mdcds_8484 – Serine/threonine-protein kinase 11-interacting protein, Drosophila melanogaster [M9PCP3]

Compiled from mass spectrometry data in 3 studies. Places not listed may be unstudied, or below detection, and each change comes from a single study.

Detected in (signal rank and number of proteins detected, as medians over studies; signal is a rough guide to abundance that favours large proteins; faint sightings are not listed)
• prepupa; no. 2300 of 6900 (1 study)
• larva; no. 2100 of 5000 (1 study)

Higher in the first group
• P. entomophila infection (16 h) vs uninfected [dissected guts of adult male Drosophila melanogaster]: 1.5-fold (n=5)

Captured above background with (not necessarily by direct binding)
• active TurboID-Rab2 Q65L vs inactive TurboID-Rab2 S20N [streptavidin pull-downs of biotinylated proteins from flies with pan-neuronal expression of TurboID-Rab2]: 36-fold (n=4)